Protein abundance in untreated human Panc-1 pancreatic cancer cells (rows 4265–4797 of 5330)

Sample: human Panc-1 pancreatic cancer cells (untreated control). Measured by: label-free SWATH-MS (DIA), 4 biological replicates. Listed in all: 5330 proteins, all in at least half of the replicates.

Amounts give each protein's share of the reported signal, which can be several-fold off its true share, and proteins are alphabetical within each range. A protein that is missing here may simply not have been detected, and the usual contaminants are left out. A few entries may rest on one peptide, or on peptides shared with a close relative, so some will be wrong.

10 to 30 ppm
gene_name,description
AARS2,"Alanine--tRNA ligase, mitochondrial"
ABCB10,"ATP-binding cassette sub-family B member 10, mitochondrial"
ABHD12,Lysophosphatidylserine lipase ABHD12
ADNP,Activity-dependent neuroprotector homeobox protein
ADPRH,ADP-ribosylhydrolase ARH1
AGFG2,Arf-GAP domain and FG repeat-containing protein 2
AGO2,Protein argonaute-2
ALAS1,"5-aminolevulinate synthase, non-specific, mitochondrial"
ALDH6A1,"Methylmalonate-semialdehyde/malonate-semialdehyde dehydrogenase [acylating], mitochondrial"
ALG3,"Dol-P-Man:Man(5)GlcNAc(2)-PP-Dol alpha-1,3-mannosyltransferase"
ALKBH1,Nucleic acid dioxygenase ALKBH1
ALKBH4,Alpha-ketoglutarate-dependent dioxygenase alkB homolog 4
AMMECR1,Nuclear protein AMMECR1
AMPD3,AMP deaminase 3
ANXA3,Annexin A3
APLP2,Amyloid beta precursor like protein 2
APOBEC3B,DNA dC->dU-editing enzyme APOBEC-3B
APPL1,DCC-interacting protein 13-alpha
ARAP1,"Arf-GAP with Rho-GAP domain, ANK repeat and PH domain-containing protein 1"
ARFGEF1,Brefeldin A-inhibited guanine nucleotide-exchange protein 1
ARHGAP35,Rho GTPase-activating protein 35
ARHGAP5,Rho GTPase-activating protein 5
ARHGEF28,Rho guanine nucleotide exchange factor 28
ARID3A,AT-rich interactive domain-containing protein 3A
ARIH1,E3 ubiquitin-protein ligase ARIH1
ARL6,ADP-ribosylation factor-like protein 6
ARMC10,Armadillo repeat-containing protein 10
ARMH3,Armadillo-like helical domain-containing protein 3
ARSB,Arylsulfatase B
ASH2L,Set1/Ash2 histone methyltransferase complex subunit ASH2
ASPM,Abnormal spindle-like microcephaly-associated protein
ATG9A,Autophagy-related protein 9A
ATM,Serine-protein kinase ATM
ATP2B1,Plasma membrane calcium-transporting ATPase 1
ATP6V0C,V-type proton ATPase 16 kDa proteolipid subunit c
ATRN,Attractin
B3GALT6,"Beta-1,3-galactosyltransferase 6"
B4GALT4,"Beta-1,4-galactosyltransferase 4"
B4GAT1,"Beta-1,4-glucuronyltransferase 1"
BAG1,BAG family molecular chaperone regulator 1
BAG5,BAG family molecular chaperone regulator 5
BAZ1A,Bromodomain adjacent to zinc finger domain protein 1A
BCAP29,B-cell receptor-associated protein 29
BCL9L,B-cell CLL/lymphoma 9-like protein
BET1,BET1 homolog
BET1L,BET1-like protein
BICD2,Protein bicaudal D homolog 2
BIRC6,Dual E2 ubiquitin-conjugating enzyme/E3 ubiquitin-protein ligase BIRC6
BNIP2,BCL2/adenovirus E1B 19 kDa protein-interacting protein 2
BOD1,Biorientation of chromosomes in cell division protein 1
BOLA3,BolA-like protein 3
BORCS5,BLOC-1-related complex subunit 5
BORCS6,BLOC-1-related complex subunit 6
BRD8,Bromodomain-containing protein 8
BRK1,Protein BRICK1
C19orf12,Protein C19orf12
C7orf25,UPF0415 protein C7orf25
CARMIL1,F-actin-uncapping protein LRRC16A
CARS2,"Probable cysteine--tRNA ligase, mitochondrial"
CASTOR2,Cytosolic arginine sensor for mTORC1 subunit 2
CCM2,Cerebral cavernous malformations 2 protein
CCN2,CCN family member 2
CCNA2,Cyclin-A2
CCNYL1,Cyclin-Y-like protein 1
CD276,CD276 antigen
CD55,Complement decay-accelerating factor
CD68,Macrosialin
CD82,CD82 antigen
CDC42BPA,Serine/threonine-protein kinase MRCK alpha
CDC42SE2,CDC42 small effector protein 2
CDCA3,Cell division cycle-associated protein 3
CDK4,Cyclin-dependent kinase 4
CDK8,Cyclin-dependent kinase 8
CENPA,Histone H3-like centromeric protein A
CHAMP1,Chromosome alignment-maintaining phosphoprotein 1
CHEK2,Serine/threonine-protein kinase Chk2
CHPT1,Cholinephosphotransferase 1
CIAO3,Cytosolic iron-sulfur assembly component 3
CIT,Citron Rho-interacting kinase
CLDN1,Claudin-1
CMC1,COX assembly mitochondrial protein homolog
CMIP,C-Maf-inducing protein
CNOT8,CCR4-NOT transcription complex subunit 8
COA6,Cytochrome c oxidase assembly factor 6 homolog
COG1,Conserved oligomeric Golgi complex subunit 1
COG2,Conserved oligomeric Golgi complex subunit 2
COG6,Conserved oligomeric Golgi complex subunit 6
COG8,Conserved oligomeric Golgi complex subunit 8
COMMD5,COMM domain-containing protein 5
COPRS,Coordinator of PRMT5 and differentiation stimulator
COQ3,"Ubiquinone biosynthesis O-methyltransferase, mitochondrial"
COQ5,"2-methoxy-6-polyprenyl-1,4-benzoquinol methylase, mitochondrial"
CORO1A,Coronin-1A
COX8A,"Cytochrome c oxidase subunit 8A, mitochondrial"
CPEB4,Cytoplasmic polyadenylation element-binding protein 4
CPTP,Ceramide-1-phosphate transfer protein
CRIM1,Cysteine-rich motor neuron 1 protein
CSGALNACT2,Chondroitin sulfate N-acetylgalactosaminyltransferase 2
CTCF,Transcriptional repressor CTCF
CTNNAL1,Alpha-catulin
CUX1,Homeobox protein cut-like 1
CYP20A1,Cytochrome P450 20A1
CYP2S1,Cytochrome P450 2S1
D2HGDH,"D-2-hydroxyglutarate dehydrogenase, mitochondrial"
DAPK3,Death-associated protein kinase 3
DCAF1,DDB1- and CUL4-associated factor 1
DCTN6,Dynactin subunit 6
DDX49,Probable ATP-dependent RNA helicase DDX49
DDX51,ATP-dependent RNA helicase DDX51
DDX55,ATP-dependent RNA helicase DDX55
DHTKD1,2-oxoadipate dehydrogenase complex component E1
DHX33,ATP-dependent RNA helicase DHX33
DHX8,ATP-dependent RNA helicase DHX8
DIAPH2,Protein diaphanous homolog 2
DMAP1,DNA methyltransferase 1-associated protein 1
DNAAF10,Dynein axonemal assembly factor 10
DNAJB14,DnaJ homolog subfamily B member 14
DNAJC1,DnaJ homolog subfamily C member 1
DPAGT1,UDP-N-acetylglucosamine--dolichyl-phosphate N-acetylglucosaminephosphotransferase
DPH1,2-(3-amino-3-carboxypropyl)histidine synthase subunit 1
DPM3,Dolichol-phosphate mannosyltransferase subunit 3
DSN1,Kinetochore-associated protein DSN1 homolog
DTWD2,tRNA-uridine aminocarboxypropyltransferase 2
DUS2,tRNA-dihydrouridine(20) synthase [NAD(P)+]-like
DUSP12,Dual specificity protein phosphatase 12
DYNLT3,Dynein light chain Tctex-type 3
EBAG9,Receptor-binding cancer antigen expressed on SiSo cells
EDC3,Enhancer of mRNA-decapping protein 3
EEF2K,Eukaryotic elongation factor 2 kinase
EEPD1,Endonuclease/exonuclease/phosphatase family domain-containing protein 1
EIF5A2,Eukaryotic translation initiation factor 5A-2
EMB,Embigin
EML2,Echinoderm microtubule-associated protein-like 2
EML3,Echinoderm microtubule-associated protein-like 3
EOGT,EGF domain-specific O-linked N-acetylglucosamine transferase
EPB41L4B,Band 4.1-like protein 4B
EPN2,Epsin-2
ERCC3,General transcription and DNA repair factor IIH helicase/translocase subunit XPB
ERI1,3'-5' exoribonuclease 1
EXOC6B,Exocyst complex component 6B
EXOC8,Exocyst complex component 8
EXOG,"Nuclease EXOG, mitochondrial"
EZH2,Histone-lysine N-methyltransferase EZH2
FAM114A1,Protein NOXP20
FAM118B,Protein FAM118B
FAM8A1,Protein FAM8A1
FAM91A1,Protein FAM91A1
FAR1,Fatty acyl-CoA reductase 1
FCF1,rRNA-processing protein FCF1 homolog
FCHO2,F-BAR domain only protein 2
FDFT1,Squalene synthase
FEM1C,Protein fem-1 homolog C
FHIP1B,FHF complex subunit HOOK-interacting protein 1B
FHIP2A,FHF complex subunit HOOK interacting protein 2A
FKBP14,Peptidyl-prolyl cis-trans isomerase FKBP14
FKBP15,FK506-binding protein 15
FNTA,Protein farnesyltransferase/geranylgeranyltransferase type-1 subunit alpha
FOXK2,Forkhead box protein K2
FTSJ1,tRNA (cytidine(32)/guanosine(34)-2'-O)-methyltransferase
FXN,"Frataxin, mitochondrial"
FYTTD1,UAP56-interacting factor
GALNT1,Polypeptide N-acetylgalactosaminyltransferase 1
GATAD2B,Transcriptional repressor p66-beta
GCFC2,Intron Large complex component GCFC2
GDPGP1,GDP-D-glucose phosphorylase 1
GEMIN2,Gem-associated protein 2
GEMIN7,Gem-associated protein 7
GFM2,"Ribosome-releasing factor 2, mitochondrial"
GGA1,ADP-ribosylation factor-binding protein GGA1
GINS4,DNA replication complex GINS protein SLD5
GIT2,ARF GTPase-activating protein GIT2
GLG1,Golgi apparatus protein 1
GLMP,Glycosylated lysosomal membrane protein
GLT8D1,Glycosyltransferase 8 domain-containing protein 1
GLUL,Glutamine synthetase
GNPDA2,Glucosamine-6-phosphate deaminase 2
GOLIM4,Golgi integral membrane protein 4
GORASP1,Golgi reassembly-stacking protein 1
GOSR2,Golgi SNAP receptor complex member 2
GPALPP1,GPALPP motifs-containing protein 1
GPAT4,Glycerol-3-phosphate acyltransferase 4
GPN3,GPN-loop GTPase 3
GRIPAP1,GRIP1-associated protein 1
GSKIP,GSK3B-interacting protein
GSTZ1,Maleylacetoacetate isomerase
GTPBP1,GTP-binding protein 1
GTSE1,G2 and S phase-expressed protein 1
GULP1,PTB domain-containing engulfment adapter protein 1
H6PD,GDH/6PGL endoplasmic bifunctional protein
HACL1,2-hydroxyacyl-CoA lyase 1
HDAC3,Histone deacetylase 3
HEATR3,HEAT repeat-containing protein 3
HEATR5B,HEAT repeat-containing protein 5B
HEG1,Protein HEG homolog 1
HEPH,Hephaestin
HINT3,Adenosine 5'-monophosphoramidase HINT3
HJURP,Holliday junction recognition protein
HOOK3,Protein Hook homolog 3
HSF1,Heat shock factor protein 1
HTRA2,"Serine protease HTRA2, mitochondrial"
IL18,Interleukin-18
INTS1,Integrator complex subunit 1
INTS6,Integrator complex subunit 6
IPO11,Importin-11
IRF2BP1,Interferon regulatory factor 2-binding protein 1
ISCU,Iron-sulfur cluster assembly enzyme ISCU
ITSN1,Intersectin-1
ITSN2,Intersectin-2
KAT7,Histone acetyltransferase KAT7
KCMF1,E3 ubiquitin-protein ligase KCMF1
KCNAB2,Voltage-gated potassium channel subunit beta-2
KCT2,Keratinocyte-associated transmembrane protein 2
KCTD14,BTB/POZ domain-containing protein KCTD14
KDELR3,ER lumen protein-retaining receptor 3
KIAA2013,Uncharacterized protein KIAA2013
KIDINS220,Kinase D-interacting substrate of 220 kDa
KIF14,Kinesin-like protein KIF14
KIF15,Kinesin-like protein KIF15
KIF3B,Kinesin-like protein KIF3B
KIFC3,Kinesin-like protein KIFC3
KLHL4,Kelch-like protein 4
KNL1,Outer kinetochore KNL1 complex subunit KNL1
KNOP1,Lysine-rich nucleolar protein 1
KRI1,Protein KRI1 homolog
KTI12,Protein KTI12 homolog
LAGE3,EKC/KEOPS complex subunit LAGE3
LAMA5,Laminin subunit alpha-5
LLGL1,Lethal(2) giant larvae protein homolog 1
LRCH4,Leucine-rich repeat and calponin homology domain-containing protein 4
LRRC42,Leucine-rich repeat-containing protein 42
LRSAM1,E3 ubiquitin-protein ligase LRSAM1
LSM1,U6 snRNA-associated Sm-like protein LSm1
MAD1L1,Mitotic spindle assembly checkpoint protein MAD1
MARCKS,Myristoylated alanine-rich C-kinase substrate
MARK2,Serine/threonine-protein kinase MARK2
MARS2,"Methionine--tRNA ligase, mitochondrial"
MBD2,Methyl-CpG-binding domain protein 2
MBNL2,Muscleblind-like protein 2
MCFD2,Multiple coagulation factor deficiency protein 2
MCUR1,Mitochondrial calcium uniporter regulator 1
MEAF6,Chromatin modification-related protein MEAF6
MED15,Mediator of RNA polymerase II transcription subunit 15
MED17,Mediator of RNA polymerase II transcription subunit 17
MED19,Mediator of RNA polymerase II transcription subunit 19
MED21,Mediator of RNA polymerase II transcription subunit 21
MED30,Mediator of RNA polymerase II transcription subunit 30
MED4,Mediator of RNA polymerase II transcription subunit 4
METTL13,eEF1A lysine and N-terminal methyltransferase
MFSD1,Lysosomal dipeptide transporter MFSD1
MGLL,Monoglyceride lipase
MGST2,Microsomal glutathione S-transferase 2
MIA3,Transport and Golgi organization protein 1 homolog
MICAL2,[F-actin]-monooxygenase MICAL2
MICALL2,MICAL-like protein 2
MIER1,Mesoderm induction early response protein 1
MINDY3,Ubiquitin carboxyl-terminal hydrolase MINDY-3
MLF2,Myeloid leukemia factor 2
MMAB,Corrinoid adenosyltransferase MMAB
MMP14,Matrix metalloproteinase-14
MNAT1,CDK-activating kinase assembly factor MAT1
MPV17L2,Mpv17-like protein 2
MRPL30,Large ribosomal subunit protein uL30m
MRPL32,Large ribosomal subunit protein bL32m
MRPL33,Large ribosomal subunit protein bL33m
MRPL51,Large ribosomal subunit protein mL51
MRPS10,Small ribosomal subunit protein uS10m
MSI2,RNA-binding protein Musashi homolog 2
MT-ND5,NADH-ubiquinone oxidoreductase chain 5
MTA1,Metastasis-associated protein MTA1
MTCL2,Microtubule cross-linking factor 2
MTHFS,5-formyltetrahydrofolate cyclo-ligase
MTMR6,"Phosphatidylinositol-3,5-bisphosphate 3-phosphatase MTMR6"
MYO9B,Unconventional myosin-IXb
NADK2,"NAD kinase 2, mitochondrial"
NADSYN1,Glutamine-dependent NAD(+) synthetase
NAPRT,Nicotinate phosphoribosyltransferase
NCAPG2,Condensin-2 complex subunit G2
NCKIPSD,NCK-interacting protein with SH3 domain
NDRG1,Protein NDRG1
NDUFA7,NADH dehydrogenase [ubiquinone] 1 alpha subcomplex subunit 7
NDUFC2,NADH dehydrogenase [ubiquinone] 1 subunit C2
NEDD4L,E3 ubiquitin-protein ligase NEDD4-like
NEPRO,Nucleolus and neural progenitor protein
NFIC,Nuclear factor 1 C-type
NGDN,Neuroguidin
NLRX1,NLR family member X1
NMNAT1,Nicotinamide/nicotinic acid mononucleotide adenylyltransferase 1
NOL10,Nucleolar protein 10
NOPCHAP1,NOP protein chaperone 1
NPRL3,GATOR1 complex protein NPRL3
NSMCE1,Non-structural maintenance of chromosomes element 1 homolog
NSUN4,5-cytosine rRNA methyltransferase NSUN4
NT5C,"5'(3')-deoxyribonucleotidase, cytosolic type"
NTHL1,Endonuclease III-like protein 1
NUDCD3,NudC domain-containing protein 3
NUDT16L1,Tudor-interacting repair regulator protein
OGFOD1,Prolyl 3-hydroxylase OGFOD1
OPLAH,5-oxoprolinase
ORC3,Origin recognition complex subunit 3
ORC4,Origin recognition complex subunit 4
OSBPL3,Oxysterol-binding protein-related protein 3
PAAT,ATPase PAAT
PALS1,Protein PALS1
PANK3,Pantothenate kinase 3
PAQR4,Progestin and adipoQ receptor family member 4
PARL,"Presenilin-associated rhomboid-like protein, mitochondrial"
PCLAF,PCNA-associated factor
PCM1,Pericentriolar material 1 protein
PDCD4,Programmed cell death protein 4
PDE3B,"cGMP-inhibited 3',5'-cyclic phosphodiesterase 3B"
PDF,"Peptide deformylase, mitochondrial"
PEG10,Retrotransposon-derived protein PEG10
PEX19,Peroxisomal biogenesis factor 19
PGGT1B,Geranylgeranyl transferase type-1 subunit beta
PGPEP1,Pyroglutamyl-peptidase 1
PGS1,"CDP-diacylglycerol--glycerol-3-phosphate 3-phosphatidyltransferase, mitochondrial"
PHACTR4,Phosphatase and actin regulator 4
PHF10,PHD finger protein 10
PI4KB,Phosphatidylinositol 4-kinase beta
PIAS3,E3 SUMO-protein ligase PIAS3
PIK3C2A,Phosphatidylinositol 4-phosphate 3-kinase C2 domain-containing subunit alpha
PIK3C3,Phosphatidylinositol 3-kinase catalytic subunit type 3
PIP4K2A,Phosphatidylinositol 5-phosphate 4-kinase type-2 alpha
PIP4P1,"Type 1 phosphatidylinositol 4,5-bisphosphate 4-phosphatase"
PITPNC1,Cytoplasmic phosphatidylinositol transfer protein 1
PKIG,cAMP-dependent protein kinase inhibitor gamma
PKP3,Plakophilin-3
PLA2G15,Lysosomal phospholipase A and acyltransferase
PLAU,Urokinase-type plasminogen activator
PLEKHA1,Pleckstrin homology domain-containing family A member 1
PLEKHF1,Pleckstrin homology domain-containing family F member 1
PLEKHF2,Pleckstrin homology domain-containing family F member 2
PLIN2,Perilipin-2
PLPP2,Phospholipid phosphatase 2
PLXNA1,Plexin-A1
PMS2,Mismatch repair endonuclease PMS2
POGZ,Pogo transposable element with ZNF domain
POLG,DNA polymerase subunit gamma-1
POLR1E,DNA-directed RNA polymerase I subunit RPA49
POLR2D,DNA-directed RNA polymerase II subunit RPB4
POM121C,Nuclear envelope pore membrane protein POM 121C
PPFIA1,Liprin-alpha-1
PPIL3,Peptidyl-prolyl cis-trans isomerase-like 3
PPIP5K2,Inositol hexakisphosphate and diphosphoinositol-pentakisphosphate kinase 2
PPP1R11,E3 ubiquitin-protein ligase PPP1R11
PPP1R14B,Protein phosphatase 1 regulatory subunit 14B
PPP1R21,Protein phosphatase 1 regulatory subunit 21
PPP1R8,Nuclear inhibitor of protein phosphatase 1
PPP6R1,Serine/threonine-protein phosphatase 6 regulatory subunit 1
PPP6R2,Serine/threonine-protein phosphatase 6 regulatory subunit 2
PPWD1,Peptidylprolyl isomerase domain and WD repeat-containing protein 1
PREPL,Prolyl endopeptidase-like
PRKAB1,5'-AMP-activated protein kinase subunit beta-1
PRKACA,cAMP-dependent protein kinase catalytic subunit alpha
PRKD2,Serine/threonine-protein kinase D2
PRR11,Proline-rich protein 11
PRSS23,Serine protease 23
PRUNE1,Exopolyphosphatase PRUNE1
PTPN9,Tyrosine-protein phosphatase non-receptor type 9
PTPRJ,Receptor-type tyrosine-protein phosphatase eta
PVR,Poliovirus receptor
PXK,PX domain-containing protein kinase-like protein
RAB11FIP2,Rab11 family-interacting protein 2
RAB11FIP5,Rab11 family-interacting protein 5
RAB12,Ras-related protein Rab-12
RAB24,Ras-related protein Rab-24
RAB2B,Ras-related protein Rab-2B
RAB30,Ras-related protein Rab-30
RAB33B,Ras-related protein Rab-33B
RABGAP1L,Rab GTPase-activating protein 1-like
RAC3,Ras-related C3 botulinum toxin substrate 3
RAD9A,Cell cycle checkpoint control protein RAD9A
RALGAPB,Ral GTPase-activating protein subunit beta
RANBP9,Ran-binding protein 9
RASA1,Ras GTPase-activating protein 1
RASAL2,Ras GTPase-activating protein nGAP
RBBP6,E3 ubiquitin-protein ligase RBBP6
RBKS,Ribokinase
RBM26,RNA-binding protein 26
RBM5,RNA-binding protein 5
RCOR1,REST corepressor 1
REEP3,Receptor expression-enhancing protein 3
RHOF,Rho-related GTP-binding protein RhoF
RIOK2,Serine/threonine-protein kinase RIO2
RIPK4,Receptor-interacting serine/threonine-protein kinase 4
RMND1,Required for meiotic nuclear division protein 1 homolog
RP9,Retinitis pigmentosa 9 protein
RPAIN,RPA-interacting protein
RPP25,Ribonuclease P protein subunit p25
RRAGC,Ras-related GTP-binding protein C
RRM2B,Ribonucleoside-diphosphate reductase subunit M2 B
RSBN1,Lysine-specific demethylase 9
RTF2,Replication termination factor 2
RUFY2,RUN and FYVE domain-containing protein 2
SAMHD1,Deoxynucleoside triphosphate triphosphohydrolase SAMHD1
SAP30,Histone deacetylase complex subunit SAP30
SCAF1,"Splicing factor, arginine/serine-rich 19"
SCAF11,Protein SCAF11
SCAMP1,Secretory carrier-associated membrane protein 1
SCRN2,Secernin-2
SDF4,45 kDa calcium-binding protein
SEC24D,Protein transport protein Sec24D
SELENOK,Selenoprotein K
SERINC3,Serine incorporator 3
SETD1A,Histone-lysine N-methyltransferase SETD1A
SF3A2,Splicing factor 3A subunit 2
SGO2,Shugoshin 2
SH3BGRL2,SH3 domain-binding glutamic acid-rich-like protein 2
SIL1,Nucleotide exchange factor SIL1
SLC11A2,Natural resistance-associated macrophage protein 2
SLC25A19,Mitochondrial thiamine pyrophosphate carrier
SLC25A32,Solute carrier family 25 member 32
SLC25A40,Mitochondrial glutathione transporter SLC25A40
SLC30A6,Zinc transporter 6
SLC35E1,Solute carrier family 35 member E1
SLC38A10,Solute carrier family 38 member 10
SLC39A11,Zinc transporter ZIP11
SLC4A11,Solute carrier family 4 member 11
SLC5A3,Sodium/myo-inositol cotransporter
SLC7A6OS,Probable RNA polymerase II nuclear localization protein SLC7A6OS
SMARCAL1,SWI/SNF-related matrix-associated actin-dependent regulator of chromatin subfamily A-like protein 1
SMG9,Nonsense-mediated mRNA decay factor SMG9
SNUPN,Snurportin-1
SNX7,Sorting nexin-7
SPATS2,Spermatogenesis-associated serine-rich protein 2
SPC25,Kinetochore protein Spc25
SPECC1L,Cytospin-A
SPG21,Maspardin
SPOUT1,28S rRNA (uridine-N(3))-methyltransferase
SRXN1,Sulfiredoxin-1
SSH3,Protein phosphatase Slingshot homolog 3
STAMBPL1,AMSH-like protease
STARD7,"StAR-related lipid transfer protein 7, mitochondrial"
STEEP1,STING ER exit protein
STK4,Serine/threonine-protein kinase 4
STX10,Syntaxin-10
STX16,Syntaxin-16
STX6,Syntaxin-6
SUN2,SUN domain-containing protein 2
SVIP,Small VCP/p97-interacting protein
SYDE1,Rho GTPase-activating protein SYDE1
SYNRG,Synergin gamma
SZRD1,SUZ RNA-binding domain-containing
TAB1,TGF-beta-activated kinase 1 and MAP3K7-binding protein 1
TACC1,Transforming acidic coiled-coil-containing protein 1
TAF12,Transcription initiation factor TFIID subunit 12
TAF4,Transcription initiation factor TFIID subunit 4
TBC1D24,TBC1 domain family member 24
TBC1D5,TBC1 domain family member 5
TBC1D8,TBC1 domain family member 8
TBC1D9B,TBC1 domain family member 9B
TBK1,Serine/threonine-protein kinase TBK1
TBPL1,TATA box-binding protein-like 1
TCAF1,TRPM8 channel-associated factor 1
TEX30,Testis-expressed protein 30
TFPI,Tissue factor pathway inhibitor
TGFB1I1,Transforming growth factor beta-1-induced transcript 1 protein
THADA,tRNA (32-2'-O)-methyltransferase regulator THADA
TIMP1,Metalloproteinase inhibitor 1
TLE1,Transducin-like enhancer protein 1
TMBIM1,Protein lifeguard 3
TMED8,Protein TMED8
TMEM126B,"Complex I assembly factor TMEM126B, mitochondrial"
TMEM179B,Transmembrane protein 179B
TMEM63B,Mechanosensitive cation channel TMEM63B
TMEM68,DGAT1/2-independent enzyme synthesizing storage lipids
TMEM9B,Transmembrane protein 9B
TMLHE,"Trimethyllysine dioxygenase, mitochondrial"
TMT1B,Thiol S-methyltransferase TMT1B
TMTC3,Protein O-mannosyl-transferase TMTC3
TNFAIP2,Tumor necrosis factor alpha-induced protein 2
TNFRSF10A,Tumor necrosis factor receptor superfamily member 10A
TNFRSF12A,Tumor necrosis factor receptor superfamily member 12A
TOE1,Target of EGR1 protein 1
TOM1,Target of Myb1 membrane trafficking protein
TP53I11,Tumor protein p53-inducible protein 11
TPST1,Protein-tyrosine sulfotransferase 1
TRABD,TraB domain-containing protein
TRAPPC10,Trafficking protein particle complex subunit 10
TRAPPC12,Trafficking protein particle complex subunit 12
TRIM27,Zinc finger protein RFP
TRIM33,E3 ubiquitin-protein ligase TRIM33
TRIM56,E3 ubiquitin-protein ligase TRIM56
TRIP11,Thyroid receptor-interacting protein 11
TRIR,Telomerase RNA component interacting RNase
TRIT1,tRNA dimethylallyltransferase
TRMT1L,tRNA (guanine(27)-N(2))-dimethyltransferase
TRMT5,tRNA (guanine(37)-N(1))-methyltransferase
TTC19,"Tetratricopeptide repeat protein 19, mitochondrial"
TTC9C,Tetratricopeptide repeat protein 9C
TTF2,Transcription termination factor 2
TTPAL,Alpha-tocopherol transfer protein-like
TTYH3,Protein tweety homolog 3
TUBGCP3,Gamma-tubulin complex component 3
TYSND1,Peroxisomal leader peptide-processing protease
TYW1,S-adenosyl-L-methionine-dependent tRNA 4-demethylwyosine synthase TYW1
UBE2F,NEDD8-conjugating enzyme UBE2F
UBE2L6,Ubiquitin/ISG15-conjugating enzyme E2 L6
UBR1,E3 ubiquitin-protein ligase UBR1
UBR7,Putative E3 ubiquitin-protein ligase UBR7
UBTD1,Ubiquitin domain-containing protein 1
UCKL1,Uridine-cytidine kinase-like 1
UPF3B,Regulator of nonsense transcripts 3B
URB2,Unhealthy ribosome biogenesis protein 2 homolog
URI1,Unconventional prefoldin RPB5 interactor 1
URM1,Ubiquitin-related modifier 1
USP28,Ubiquitin carboxyl-terminal hydrolase 28
UTP25,U3 small nucleolar RNA-associated protein 25 homolog
UVRAG,UV radiation resistance-associated gene protein
VAC14,Protein VAC14 homolog
VCPIP1,Deubiquitinating protein VCPIP1
VHL,von Hippel-Lindau disease tumor suppressor
VPS28,Vacuolar protein sorting-associated protein 28 homolog
VPS50,Syndetin
VWA1,von Willebrand factor A domain-containing protein 1
WBP2,WW domain-binding protein 2
WDR33,pre-mRNA 3' end processing protein WDR33
WDR48,WD repeat-containing protein 48
WDR70,WD repeat-containing protein 70
WTAP,Pre-mRNA-splicing regulator WTAP
WWTR1,WW domain-containing transcription regulator protein 1
YAP1,Transcriptional coactivator YAP1
YBEY,Endoribonuclease YbeY
YME1L1,ATP-dependent zinc metalloprotease YME1L1
YTHDF1,YTH domain-containing family protein 1
ZBTB8OS,Protein archease
ZCCHC10,Zinc finger CCHC domain-containing protein 10
ZDHHC4,Palmitoyltransferase ZDHHC4
ZFAND3,AN1-type zinc finger protein 3
ZFYVE16,Zinc finger FYVE domain-containing protein 16
ZNF185,Zinc finger protein 185
ZNF330,Zinc finger protein 330
ZWINT,Outer kinetochore KNL1 complex subunit ZWINT